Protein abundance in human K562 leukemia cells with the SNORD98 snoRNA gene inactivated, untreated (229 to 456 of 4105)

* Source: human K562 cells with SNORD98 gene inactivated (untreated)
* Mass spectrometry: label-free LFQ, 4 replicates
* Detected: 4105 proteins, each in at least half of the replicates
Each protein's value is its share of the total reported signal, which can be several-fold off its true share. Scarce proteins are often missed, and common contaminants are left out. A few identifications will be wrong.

| gene | accession | amount (ppm) | seen in |
| --- | --- | --- | --- |
| PDIA6 | Q15084 | 800 | 4/4 |
| SND1 | Q7KZF4 | 790 | 4/4 |
| SRSF1 | Q07955 | 790 | 4/4 |
| VCP | P55072 | 790 | 4/4 |
| EIF4H | Q15056 | 790 | 4/4 |
| PRPF8 | Q6P2Q9 | 790 | 4/4 |
| HNRNPH3 | P31942 | 780 | 4/4 |
| RAP1B/RAP1BL | P61224 | 780 | 4/4 |
| TMPO | P42166 | 770 | 4/4 |
| TRAP1 | Q12931 | 770 | 4/4 |
| PCNA | P12004 | 760 | 4/4 |
| RPS17 | P08708 | 760 | 4/4 |
| U2AF2 | P26368 | 750 | 4/4 |
| ADH5 | P11766 | 740 | 4/4 |
| SRSF7 | Q16629 | 740 | 4/4 |
| ARHGDIA | P52565 | 730 | 4/4 |
| TARS1 | P26639 | 730 | 4/4 |
| LCP1 | P13796 | 720 | 4/4 |
| VDAC3 | Q9Y277 | 720 | 4/4 |
| ACTN4 | O43707 | 710 | 4/4 |
| GANAB | Q14697 | 710 | 4/4 |
| RPL35 | P42766 | 710 | 4/4 |
| MACROH2A1 | O75367 | 710 | 4/4 |
| KHDRBS1 | Q07666 | 710 | 4/4 |
| RPL10A | P62906 | 700 | 4/4 |
| SLC1A5 | Q15758 | 700 | 4/4 |
| RPL17 | P18621 | 700 | 4/4 |
| HSPA4 | P34932 | 700 | 4/4 |
| PARP1 | P09874 | 690 | 4/4 |
| LGALS1 | P09382 | 690 | 4/4 |
| ELAVL1 | Q15717 | 680 | 4/4 |
| RBBP4 | Q09028 | 680 | 4/4 |
| ATIC | P31939 | 680 | 4/4 |
| VARS1 | P26640 | 680 | 4/4 |
| EIF6 | P56537 | 670 | 4/4 |
| HSD17B10 | Q99714 | 670 | 4/4 |
| RPS19 | P39019 | 660 | 4/4 |
| IPO5 | O00410 | 660 | 4/4 |
| IGF2BP1 | Q9NZI8 | 660 | 4/4 |
| AARS1 | P49588 | 660 | 4/4 |
| ILF3 | Q12906 | 660 | 4/4 |
| RPS5 | P46782 | 660 | 4/4 |
| PSMB1 | P20618 | 660 | 4/4 |
| KHSRP | Q92945 | 660 | 4/4 |
| RPL26 | P61254 | 650 | 4/4 |
| ILF2 | Q12905 | 650 | 4/4 |
| NUP205 | Q92621 | 650 | 4/4 |
| CRKL | P46109 | 650 | 4/4 |
| ANP32A | P39687 | 640 | 4/4 |
| CS | O75390 | 640 | 4/4 |
| NONO | Q15233 | 640 | 4/4 |
| PSMB6 | P28072 | 640 | 4/4 |
| PICALM | Q13492 | 630 | 4/4 |
| TRIM28 | Q13263 | 630 | 4/4 |
| HNRNPDL | O14979 | 630 | 4/4 |
| NAMPT | P43490 | 630 | 4/4 |
| GARS1 | P41250 | 630 | 4/4 |
| PDCD6IP | Q8WUM4 | 630 | 4/4 |
| PSMA3 | P25788 | 630 | 4/4 |
| BAZ1A | Q9NRL2 | 620 | 4/4 |
| SSB | P05455 | 620 | 4/4 |
| PPP2R1A | P30153 | 620 | 4/4 |
| FBL | P22087 | 620 | 4/4 |
| PRKDC | P78527 | 610 | 4/4 |
| LMNA | P02545 | 610 | 4/4 |
| NUDC | Q9Y266 | 610 | 4/4 |
| PSMA2 | P25787 | 610 | 4/4 |
| FLNA | P21333 | 610 | 4/4 |
| YARS1 | P54577 | 600 | 4/4 |
| CDK1 | P06493 | 600 | 4/4 |
| EIF4B | P23588 | 600 | 4/4 |
| RBBP7 | Q16576 | 600 | 4/4 |
| CAPZA1 | P52907 | 600 | 4/4 |
| XRCC6 | P12956 | 590 | 4/4 |
| G6PD | P11413 | 590 | 4/4 |
| DARS1 | P14868 | 590 | 4/4 |
| UBA1 | P22314 | 590 | 4/4 |
| HMGB2 | P26583 | 580 | 4/4 |
| P4HB | P07237 | 580 | 4/4 |
| SLC25A6 | P12236 | 580 | 4/4 |
| PSMA7 | O14818 | 580 | 4/4 |
| RCC2 | Q9P258 | 580 | 4/4 |
| ARF1/ARF3 | P84077 | 580 | 4/4 |
| AK2 | P54819 | 570 | 4/4 |
| PSMB3 | P49720 | 570 | 4/4 |
| SARS1 | P49591 | 560 | 4/4 |
| ALYREF | Q86V81 | 560 | 4/4 |
| PSMB4 | P28070 | 560 | 4/4 |
| PSMB5 | P28074 | 560 | 4/4 |
| GMPS | P49915 | 560 | 4/4 |
| EEF1D | P29692 | 560 | 4/4 |
| ANXA2/ANXA2P2 | P07355 | 560 | 4/4 |
| BTF3 | P20290 | 560 | 4/4 |
| EPRS1 | P07814 | 560 | 4/4 |
| RPL10 | P27635 | 560 | 4/4 |
| SLC3A2 | P08195 | 560 | 4/4 |
| RPL34 | P49207 | 550 | 4/4 |
| FUBP1 | Q96AE4 | 550 | 4/4 |
| RPS26/RPS26P11 | P62854 | 550 | 4/4 |
| RPL37A | P61513 | 550 | 4/4 |
| DLD | P09622 | 550 | 4/4 |
| VPS16 | Q9H269 | 550 | 3/4 |
| USP14 | P54578 | 550 | 4/4 |
| PHB1 | P35232 | 540 | 4/4 |
| SHMT2 | P34897 | 540 | 4/4 |
| RUVBL1 | Q9Y265 | 540 | 4/4 |
| PRDX3 | P30048 | 540 | 4/4 |
| LRRC59 | Q96AG4 | 540 | 4/4 |
| VAPA | Q9P0L0 | 540 | 4/4 |
| GOT1 | P17174 | 540 | 4/4 |
| IMPDH2 | P12268 | 540 | 4/4 |
| AHSA1 | O95433 | 530 | 4/4 |
| MCM7 | P33993 | 530 | 4/4 |
| YWHAE | P62258 | 530 | 4/4 |
| PSMD2 | Q13200 | 530 | 4/4 |
| TFRC | P02786 | 530 | 4/4 |
| TARDBP | Q13148 | 530 | 4/4 |
| CYCS | P99999 | 530 | 4/4 |
| PSAT1 | Q9Y617 | 520 | 4/4 |
| PIK3CB | P42338 | 520 | 4/4 |
| LRPPRC | P42704 | 520 | 4/4 |
| ETFA | P13804 | 520 | 4/4 |
| MARS1 | P56192 | 520 | 4/4 |
| HINT1 | P49773 | 520 | 4/4 |
| STMN1 | P16949 | 510 | 4/4 |
| CAPRIN1 | Q14444 | 510 | 4/4 |
| RPLP2 | P05387 | 510 | 4/4 |
| TLN1 | Q9Y490 | 510 | 4/4 |
| GPAA1 | O43292 | 500 | 3/4 |
| SLC25A1 | P53007 | 490 | 4/4 |
| WDR77 | Q9BQA1 | 490 | 4/4 |
| BCCIP | Q9P287 | 490 | 4/4 |
| HADHA | P40939 | 490 | 4/4 |
| SRP72 | O76094 | 490 | 4/4 |
| PDIA4 | P13667 | 490 | 4/4 |
| EZR | P15311 | 490 | 4/4 |
| EIF3I | Q13347 | 480 | 4/4 |
| PKLR | P30613 | 480 | 4/4 |
| RPL35A | P18077 | 480 | 4/4 |
| RPN1 | P04843 | 480 | 4/4 |
| EIF2A | Q9BY44 | 480 | 4/4 |
| RPS21 | P63220 | 470 | 4/4 |
| RPS10 | A0A1W2PQS6 | 470 | 4/4 |
| HMGA1 | P17096 | 470 | 4/4 |
| DDX3X | O00571 | 470 | 4/4 |
| CLNS1A | P54105 | 470 | 4/4 |
| HSP90AB4P | Q58FF6 | 460 | 4/4 |
| GRHPR | Q9UBQ7 | 460 | 4/4 |
| STAT5A | P42229 | 460 | 4/4 |
| TAGLN2 | P37802 | 460 | 4/4 |
| ACADM | P11310 | 460 | 4/4 |
| FLNC | Q14315 | 460 | 4/4 |
| CBX3 | Q13185 | 460 | 4/4 |
| KPNA2 | P52292 | 460 | 4/4 |
| RPS15 | P62841 | 460 | 4/4 |
| PSMA1 | P25786 | 460 | 4/4 |
| XPO1 | O14980 | 460 | 4/4 |
| SFXN1 | Q9H9B4 | 450 | 4/4 |
| OLA1 | Q9NTK5 | 450 | 4/4 |
| PPP2CA | P67775 | 450 | 4/4 |
| EBP | Q15125 | 450 | 4/4 |
| ABCE1 | P61221 | 450 | 4/4 |
| TPT1 | P13693 | 450 | 4/4 |
| RPN2 | P04844 | 450 | 4/4 |
| PSMA4 | P25789 | 450 | 4/4 |
| EIF2S1 | P05198 | 450 | 4/4 |
| UAP1 | Q16222 | 450 | 4/4 |
| PRKCSH | P14314 | 450 | 4/4 |
| MCM2 | P49736 | 450 | 4/4 |
| DEK | P35659 | 450 | 4/4 |
| DUT | P33316 | 440 | 4/4 |
| ETF1 | P62495 | 440 | 4/4 |
| EIF4G1 | E7EUU4 | 440 | 4/4 |
| LARP1 | Q6PKG0 | 440 | 4/4 |
| HDAC1 | Q13547 | 440 | 4/4 |
| ACAT2 | Q9BWD1 | 440 | 4/4 |
| G3BP1 | Q13283 | 440 | 4/4 |
| DAZAP1 | Q96EP5 | 440 | 4/4 |
| EIF4G2 | P78344 | 430 | 4/4 |
| HDGF | P51858 | 430 | 4/4 |
| PRPF19 | Q9UMS4 | 430 | 4/4 |
| ESD | P10768 | 430 | 4/4 |
| RPL30 | P62888 | 430 | 4/4 |
| ST13/ST13P4/ST13P5 | P50502 | 430 | 4/4 |
| FERMT3 | Q86UX7 | 430 | 4/4 |
| IARS1 | P41252 | 430 | 4/4 |
| ACAT1 | P24752 | 430 | 4/4 |
| FKBP1A | P62942 | 430 | 4/4 |
| YWHAG | P61981 | 420 | 4/4 |
| ALDH1A2 | O94788 | 420 | 4/4 |
| UBE2N | P61088 | 420 | 4/4 |
| CAPZB | P47756 | 420 | 4/4 |
| MAT2A | P31153 | 420 | 4/4 |
| GOT2 | P00505 | 420 | 4/4 |
| MCM5 | P33992 | 420 | 4/4 |
| KARS1 | Q15046 | 420 | 4/4 |
| GSTO1 | P78417 | 410 | 4/4 |
| BRIX1 | Q8TDN6 | 410 | 4/4 |
| ACTL6A | O96019 | 410 | 4/4 |
| MCM6 | Q14566 | 410 | 4/4 |
| UBE2D3 | P61077 | 410 | 4/4 |
| MAPRE1 | Q15691 | 410 | 4/4 |
| FLII | Q13045 | 410 | 4/4 |
| NAP1L4 | Q99733 | 410 | 4/4 |
| GSR | P00390 | 410 | 4/4 |
| VCL | P18206 | 410 | 4/4 |
| SAE1 | Q9UBE0 | 410 | 4/4 |
| AHNAK | Q09666 | 410 | 4/4 |
| GLRX3 | O76003 | 400 | 4/4 |
| CALM3/CALM2/CALM1 | P0DP25 | 400 | 4/4 |
| EIF3B | P55884 | 400 | 4/4 |
| ACO2 | Q99798 | 400 | 4/4 |
| FEN1 | P39748 | 400 | 4/4 |
| CSTB | P04080 | 400 | 4/4 |
| CBS | P35520 | 400 | 4/4 |
| SERPINH1 | P50454 | 400 | 4/4 |
| ATP5F1C | P36542 | 400 | 4/4 |
| NARS1 | O43776 | 400 | 4/4 |
| PELP1 | Q8IZL8 | 400 | 4/4 |
| LBR | Q14739 | 400 | 4/4 |
| FKBP4 | Q02790 | 400 | 4/4 |
| UQCRC2 | P22695 | 390 | 4/4 |
| CPSF6 | Q16630 | 390 | 4/4 |
| MTPN | P58546 | 390 | 4/4 |
| EWSR1 | Q01844 | 390 | 4/4 |
| HMBS | P08397 | 390 | 4/4 |
| RHOA | P61586 | 390 | 4/4 |
| RPL36 | Q9Y3U8 | 390 | 4/4 |